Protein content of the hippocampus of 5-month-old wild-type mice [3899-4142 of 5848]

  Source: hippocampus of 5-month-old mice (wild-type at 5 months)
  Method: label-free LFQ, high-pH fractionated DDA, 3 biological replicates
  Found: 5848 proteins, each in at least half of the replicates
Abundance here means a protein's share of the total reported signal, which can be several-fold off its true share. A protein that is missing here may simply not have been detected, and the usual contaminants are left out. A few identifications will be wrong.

Rank	Symbol	Protein name	Amount (ppm)	Detected in
3899	Lsm8	U6 snRNA-associated Sm-like protein LSm8	5.9	3/3
3900	Sumo1	Small ubiquitin-related modifier 1	5.9	3/3
3901	Agpat5	1-acyl-sn-glycerol-3-phosphate acyltransferase epsilon	5.9	3/3
3902	Fbxo3	F-box only protein 3	5.9	3/3
3903	Smg1	Serine/threonine-protein kinase SMG1	5.9	3/3
3904	Ddx3y	ATP-dependent RNA helicase DDX3Y	5.9	3/3
3905	Abcb1a	ATP-dependent translocase ABCB1	5.9	3/3
3906	Abca7	ATP-binding cassette sub-family A member 7	5.9	3/3
3907	Clec2l	C-type lectin domain family 2 member L	5.9	3/3
3908	Arfip1	Arfaptin-1	5.9	3/3
3909	Rprd1b	Regulation of nuclear pre-mRNA domain-containing protein 1B	5.9	3/3
3910	Dtd2	D-aminoacyl-tRNA deacylase 2	5.9	3/3
3911	Map3k5	Mitogen-activated protein kinase kinase kinase 5	5.9	3/3
3912	Dpm3	Dolichol-phosphate mannosyltransferase subunit 3	5.9	3/3
3913	Slc23a2	Solute carrier family 23 member 2	5.9	3/3
3914	Pdcd4	Programmed cell death protein 4	5.9	3/3
3915	Necap2	Adaptin ear-binding coat-associated protein 2	5.9	3/3
3916	Lamtor3	Ragulator complex protein LAMTOR3	5.9	3/3
3917	Commd10	COMM domain-containing protein 10	5.9	3/3
3918	Slitrk5	SLIT and NTRK-like protein 5	5.9	3/3
3919	Rae1	mRNA export factor	5.8	3/3
3920	Rbmx	RNA-binding motif protein, X chromosome	5.8	3/3
3921	Commd1	COMM domain-containing protein 1	5.8	3/3
3922	Chmp7	Charged multivesicular body protein 7	5.8	3/3
3923	Dzank1	Double zinc ribbon and ankyrin repeat-containing protein 1	5.8	3/3
3924	Prkcz	Protein kinase C zeta type	5.8	3/3
3925	Cyth1	Cytohesin-1	5.8	3/3
3926	Ehbp1l1	EH domain-binding protein 1-like protein 1	5.8	3/3
3927	Mtus2	Microtubule-associated tumor suppressor candidate 2 homolog	5.8	3/3
3928	Timm23	Mitochondrial import inner membrane translocase subunit Tim23	5.8	3/3
3929	Ferry3	FERRY endosomal RAB5 effector complex subunit 3	5.7	3/3
3930	Mvb12b	Multivesicular body subunit 12B	5.7	3/3
3931	Fhl2	Four and a half LIM domains protein 2	5.7	3/3
3932	Ctu2	Cytoplasmic tRNA 2-thiolation protein 2	5.7	3/3
3933	Ankrd28	Serine/threonine-protein phosphatase 6 regulatory ankyrin repeat subunit A	5.7	3/3
3934	Mrpl49	Large ribosomal subunit protein mL49	5.7	3/3
3935	Dpp9	Dipeptidyl peptidase 9	5.7	3/3
3936	Tbk1	Serine/threonine-protein kinase TBK1	5.7	3/3
3937	Akr1e2	1,5-anhydro-D-fructose reductase	5.7	3/3
3938	Osbpl7	Oxysterol-binding protein	5.7	3/3
3939	Abcc8	ATP-binding cassette sub-family C member 8	5.7	3/3
3940	Gpc5	Glypican-5	5.7	3/3
3941	Pum2	Pumilio homolog 2	5.7	3/3
3942	Gadd45gip1	Large ribosomal subunit protein mL64	5.7	2/3
3943	Pygl	Glycogen phosphorylase, liver form	5.7	3/3
3944	Srsf4	Serine/arginine-rich splicing factor 4	5.7	2/3
3945	Bcl2l1	Bcl-2-like protein 1	5.7	3/3
3946	Ahi1	Jouberin	5.7	3/3
3947	Bola1	BolA-like protein 1	5.7	3/3
3948	Nup54	Nuclear pore complex protein Nup54	5.7	3/3
3949	Gfra2	GDNF family receptor alpha-2	5.7	3/3
3950	Dcaf7	DDB1- and CUL4-associated factor 7	5.7	3/3
3951	Slc22a23	Solute carrier family 22 member 23	5.6	3/3
3952	Smpd1	Sphingomyelin phosphodiesterase	5.6	3/3
3953	Pelo	Protein pelota homolog	5.6	3/3
3954	Pcdhgc5	Protocadherin gamma-C5	5.6	3/3
3955	Romo1	Reactive oxygen species modulator 1	5.6	2/3
3956	Mrpl46	Large ribosomal subunit protein mL46	5.6	3/3
3957	Dnajb12	DnaJ homolog subfamily B member 12	5.6	3/3
3958	Rnf141	RING finger protein 141	5.6	3/3
3959	Faf1	FAS-associated factor 1	5.6	3/3
3960	Pcdhga8	Protocadherin gamma A8	5.6	3/3
3961	Epha7	Ephrin type-A receptor 7	5.6	3/3
3962	Rgs12	Regulator of G-protein signaling 12	5.6	3/3
3963	Kazn	Kazrin	5.6	3/3
3964	Rps6kb1	Ribosomal protein S6 kinase beta-1	5.6	3/3
3965	G6pc3	Glucose-6-phosphatase 3	5.6	3/3
3966	Vmp1	Vacuole membrane protein 1	5.6	3/3
3967	Rbp1	Retinol-binding protein 1	5.6	3/3
3968	Tmem163	Transmembrane protein 163	5.6	3/3
3969	Srsf11	Serine and arginine-rich splicing factor 11	5.6	3/3
3970	Atrx	Transcriptional regulator ATRX	5.6	3/3
3971	Fbn1	Fibrillin-1	5.6	3/3
3972	Cbarp	Voltage-dependent calcium channel beta subunit-associated regulatory protein	5.6	3/3
3973	Egfr	Epidermal growth factor receptor	5.6	3/3
3974	Mrpl44	Large ribosomal subunit protein mL44	5.6	3/3
3975	Prp4k	Serine/threonine-protein kinase PRP4 homolog	5.6	3/3
3976	Thsd7a	Thrombospondin type-1 domain-containing protein 7A	5.6	3/3
3977	Lzic	Protein LZIC	5.5	3/3
3978	Mcee	Methylmalonyl-CoA epimerase, mitochondrial	5.5	3/3
3979	Nup160	Nuclear pore complex protein Nup160	5.5	3/3
3980	Ubfd1	Ubiquitin domain-containing protein UBFD1	5.5	3/3
3981	Tusc3	Dolichyl-diphosphooligosaccharide--protein glycosyltransferase subunit TUSC3	5.5	3/3
3982	Cnnm2	Metal transporter CNNM2	5.5	3/3
3983	Arpin	Arpin	5.5	3/3
3984	Cfdp1	Craniofacial development protein 1	5.5	3/3
3985	Fuom	Fucose mutarotase	5.5	3/3
3986	Pitpnm3	Membrane-associated phosphatidylinositol transfer protein 3	5.5	3/3
3987	Dhx29	ATP-dependent RNA helicase DHX29	5.5	3/3
3988	Ppp1r12c	Protein phosphatase 1 regulatory subunit 12C	5.5	3/3
3989	Usp32	Ubiquitin carboxyl-terminal hydrolase 32	5.5	3/3
3990	Otud6b	Deubiquitinase OTUD6B	5.5	3/3
3991	Eif2b1	Translation initiation factor eIF2B subunit alpha	5.5	3/3
3992	Ttc39b	Tetratricopeptide repeat protein 39B	5.5	3/3
3993	Lrrc8d	Volume-regulated anion channel subunit LRRC8D	5.4	3/3
3994	Bckdk	Branched-chain alpha-ketoacid dehydrogenase kinase	5.4	3/3
3995	Scfd2	Sec1 family domain-containing protein 2	5.4	3/3
3996	Pla2g7	Platelet-activating factor acetylhydrolase	5.4	3/3
3997	Timm17b	Mitochondrial import inner membrane translocase subunit Tim17-B	5.4	3/3
3998	Prmt3	Protein arginine N-methyltransferase 3	5.4	3/3
3999	Reln	Reelin	5.4	3/3
4000	Sh3bp1	SH3 domain-binding protein 1	5.4	3/3
4001	Atp8a2	Phospholipid-transporting ATPase IB	5.4	3/3
4002	Arhgef1	Rho guanine nucleotide exchange factor 1	5.4	3/3
4003	Cpped1	Serine/threonine-protein phosphatase CPPED1	5.4	3/3
4004	Enpep	Glutamyl aminopeptidase	5.4	3/3
4005	Aars2	Alanine--tRNA ligase, mitochondrial	5.4	3/3
4006	Rb1cc1	RB1-inducible coiled-coil protein 1	5.4	3/3
4007	Serpinb9	Leukocyte elastase inhibitor	5.4	3/3
4008	Lrrc4c	Leucine-rich repeat-containing protein 4C	5.4	3/3
4009	Mrpl38	Large ribosomal subunit protein mL38	5.4	3/3
4010	Npdc1	Neural proliferation differentiation and control protein 1	5.4	3/3
4011	Strada	STE20-related kinase adapter protein alpha	5.4	3/3
4012	Afg1l	AFG1-like ATPase	5.4	3/3
4013	Tmem160	Transmembrane protein 160	5.4	3/3
4014	Epha6	Ephrin type-A receptor 6	5.4	3/3
4015	Wbp11	WW domain-binding protein 11	5.4	3/3
4016	Tk2	Thymidine kinase 2, mitochondrial	5.4	3/3
4017	Zwint	Outer kinetochore KNL1 complex subunit ZWINT	5.4	3/3
4018	Pank2	Pantothenate kinase 2, mitochondrial	5.4	3/3
4019	Mrpl21	Large ribosomal subunit protein bL21m	5.3	3/3
4020	Sf3a2	Splicing factor 3A subunit 2	5.3	3/3
4021	Pals1	Protein PALS1	5.3	3/3
4022	QNG1	Queuosine 5'-phosphate N-glycosylase/hydrolase	5.3	3/3
4023	Mios	GATOR2 complex protein MIOS	5.3	3/3
4024	Pip4p1	Type 1 phosphatidylinositol 4,5-bisphosphate 4-phosphatase	5.3	3/3
4025	Ppig	Peptidyl-prolyl cis-trans isomerase G	5.3	3/3
4026	Glmn	Glomulin	5.3	3/3
4027	Kctd8	BTB/POZ domain-containing protein KCTD8	5.3	3/3
4028	Astn2	Astrotactin-2	5.3	3/3
4029	Itih3	Inter-alpha-trypsin inhibitor heavy chain H3	5.3	3/3
4030	Borcs5	BLOC-1-related complex subunit 5	5.3	3/3
4031	Bcar1	Breast cancer anti-estrogen resistance protein 1	5.3	3/3
4032	Nt5m	5'(3')-deoxyribonucleotidase, mitochondrial	5.3	3/3
4033	Fntb	Protein farnesyltransferase subunit beta	5.3	3/3
4034	Commd2	COMM domain-containing protein 2	5.3	3/3
4035	Prr7	Proline-rich protein 7	5.3	3/3
4036	Pgm2	Phosphopentomutase	5.3	3/3
4037	Jakmip3	Janus kinase and microtubule-interacting protein 3	5.3	3/3
4038	Nqo2	Ribosyldihydronicotinamide dehydrogenase [quinone]	5.3	3/3
4039	Chgb	Secretogranin-1	5.3	3/3
4040	Pbrm1	Protein polybromo-1	5.2	3/3
4041	Snx15	Sorting nexin-15	5.2	3/3
4042	Papss2	Bifunctional 3'-phosphoadenosine 5'-phosphosulfate synthase 2	5.2	3/3
4043	Atrn	Attractin	5.2	3/3
4044	Cracd	Capping protein-inhibiting regulator of actin dynamics	5.2	3/3
4045	Cdc42se2	CDC42 small effector protein 2	5.2	3/3
4046	Arhgef18	Rho guanine nucleotide exchange factor 18	5.2	3/3
4047	Aida	Axin interactor, dorsalization-associated protein	5.2	3/3
4048	Dhdh	Trans-1,2-dihydrobenzene-1,2-diol dehydrogenase	5.2	3/3
4049	Cdh9	Cadherin-9	5.2	3/3
4050	Lrfn1	Leucine-rich repeat and fibronectin type III domain-containing protein 1	5.2	3/3
4051	Fryl	FRY like transcription coactivator	5.2	3/3
4052	Clns1a	Methylosome subunit pICln	5.2	3/3
4053	Nlgn1	Neuroligin-1	5.2	3/3
4054	Surf6	Surfeit locus protein 6	5.2	2/3
4055	Spin1	Spindlin-1	5.2	3/3
4056	Adgrl2	Adhesion G protein-coupled receptor L2	5.2	3/3
4057	Myorg	Myogenesis-regulating glycosidase	5.2	2/3
4058	Slc7a10	Asc-type amino acid transporter 1	5.2	3/3
4059	Akap6	A-kinase anchor protein 6	5.2	2/3
4060	Acsl5	Long-chain-fatty-acid--CoA ligase 5	5.2	3/3
4061	Lamp5	Lysosome-associated membrane glycoprotein 5	5.1	3/3
4062	Fhip1b	FHF complex subunit HOOK-interacting protein 1B	5.1	3/3
4063	Mob1b	MOB kinase activator 1B	5.1	3/3
4064	Scrn2	Secernin-2	5.1	3/3
4065	Carmil1	F-actin-uncapping protein LRRC16A	5.1	3/3
4066	Tbc1d8b	TBC1 domain family member 8B	5.1	3/3
4067	Tpd52l1	Tumor protein D53	5.1	2/3
4068	Mrps31	Small ribosomal subunit protein mS31	5.1	3/3
4069	Cnih1	Protein cornichon homolog 1	5.1	3/3
4070	Sphk2	Sphingosine kinase 2	5.1	3/3
4071	Trmt112	Multifunctional methyltransferase subunit TRM112-like protein	5.1	3/3
4072	Naa35	N-alpha-acetyltransferase 35, NatC auxiliary subunit	5.1	3/3
4073	Lyst	Lysosomal-trafficking regulator	5.1	3/3
4074	Pptc7	Protein phosphatase PTC7 homolog	5.1	3/3
4075	Sash1	SAM and SH3 domain-containing protein 1	5.1	3/3
4076	Dcun1d2	DCN1-like protein 2	5.1	3/3
4077	Abcg2	Broad substrate specificity ATP-binding cassette transporter ABCG2	5.1	3/3
4078	Endog	Endonuclease G, mitochondrial	5.1	3/3
4079	Cdh8	Cadherin-8	5.1	3/3
4080	Cth	Cystathionine gamma-lyase	5.1	3/3
4081	Robo1	Roundabout homolog 1	5.1	3/3
4082	Vamp3	Vesicle-associated membrane protein 3	5.1	3/3
4083	Nipa1	Magnesium transporter NIPA1	5.1	3/3
4084	Epg5	Ectopic P granules protein 5 homolog	5.1	3/3
4085	Fbll1	RNA 2'-O-methyltransferase FBLL1	5.1	3/3
4086	Elp4	Elongator complex protein 4	5.1	3/3
4087	Ago1	Protein argonaute-1	5.1	3/3
4088	Uck1	Uridine-cytidine kinase	5.1	3/3
4089	Clcn5	H(+)/Cl(-) exchange transporter 5	5.1	3/3
4090	Ostc	Oligosaccharyltransferase complex subunit OSTC	5	3/3
4091	Dnajc10	DnaJ homolog subfamily C member 10	5	3/3
4092	Surf1	Surfeit locus protein 1	5	3/3
4093	Stk4	Serine/threonine-protein kinase 4	5	3/3
4094	Ttl	Tubulin--tyrosine ligase	5	3/3
4095	Ank2		5	3/3
4096	Acap3	Arf-GAP with coiled-coil, ANK repeat and PH domain-containing protein	5	3/3
4097	5031439G07Rik	Uncharacterized protein KIAA0930 homolog	5	3/3
4098	Apip	Methylthioribulose-1-phosphate dehydratase	5	3/3
4099	Htra1	Serine protease HTRA1	5	3/3
4100	Rell2	RELT-like protein 2	5	3/3
4101	Gsdme	Gasdermin-E	5	3/3
4102	Prex2	Phosphatidylinositol 3,4,5-trisphosphate-dependent Rac exchanger 2 protein	4.9	3/3
4103	Map4k5	Mitogen-activated protein kinase kinase kinase kinase 5	4.9	3/3
4104	5730455P16Rik	Protein Njmu-R1	4.9	3/3
4105	Osbpl11	Oxysterol-binding protein-related protein 11	4.9	3/3
4106	Ebp	3-beta-hydroxysteroid-Delta(8),Delta(7)-isomerase	4.9	3/3
4107	Naga	Alpha-N-acetylgalactosaminidase	4.9	3/3
4108	Btf3	Transcription factor BTF3	4.9	3/3
4109	Rapgef1	CRK SH3-binding GNRP	4.9	3/3
4110	Osgep	tRNA N6-adenosine threonylcarbamoyltransferase	4.9	3/3
4111	Cmip	C-Maf-inducing protein	4.9	3/3
4112	Nup107	Nuclear pore complex protein Nup107	4.9	3/3
4113	Spout1	28S rRNA (uridine-N(3))-methyltransferase	4.9	3/3
4114	Fam171a1	Family with sequence similarity 171, member A1	4.9	3/3
4115	Rpap3	RNA polymerase II-associated protein 3	4.9	3/3
4116	Helz2	3'-5' exoribonuclease HELZ2	4.9	3/3
4117	Gosr2	Golgi SNAP receptor complex member 2	4.9	3/3
4118	Csk	Tyrosine-protein kinase CSK	4.9	3/3
4119	Lrrc73	Leucine-rich repeat-containing protein 73	4.9	3/3
4120	B3gat3	Galactosylgalactosylxylosylprotein 3-beta-glucuronosyltransferase 3	4.9	3/3
4121	Npl	N-acetylneuraminate lyase	4.9	3/3
4122	Nek7	Serine/threonine-protein kinase Nek7	4.9	3/3
4123	Ubl7	Ubiquitin-like protein 7	4.9	3/3
4124	Qrsl1	Glutamyl-tRNA(Gln) amidotransferase subunit A, mitochondrial	4.9	3/3
4125	Isca2	Iron-sulfur cluster assembly 2 homolog, mitochondrial	4.9	3/3
4126	Prpf31	U4/U6 small nuclear ribonucleoprotein Prp31	4.9	3/3
4127	Ythdc2	3'-5' RNA helicase YTHDC2	4.9	3/3
4128	Slc14a1	Urea transporter 1	4.9	3/3
4129	Aurkaip1	Small ribosomal subunit protein mS38	4.9	2/3
4130	Pld1	Phospholipase D1	4.9	2/3
4131	Mcf2l	Guanine nucleotide exchange factor DBS	4.8	3/3
4132	Mtatp6	ATP synthase F(0) complex subunit a	4.8	3/3
4133	Niban2	Protein Niban 2	4.8	3/3
4134	Enpp5	Ectonucleotide pyrophosphatase/phosphodiesterase family member 5	4.8	3/3
4135	Porcn	Protein-serine O-palmitoleoyltransferase porcupine	4.8	3/3
4136	Serinc1	Serine incorporator 1	4.8	3/3
4137	Krt8	Keratin, type II cytoskeletal 8	4.8	3/3
4138	Chga	Chromogranin-A	4.8	3/3
4139	Rnf31	E3 ubiquitin-protein ligase RNF31	4.8	3/3
4140	Ranbp6	Ran-binding protein 6	4.8	3/3
4141	Zpr1	Zinc finger protein ZPR1	4.8	3/3
4142	Txlna	Alpha-taxilin	4.8	2/3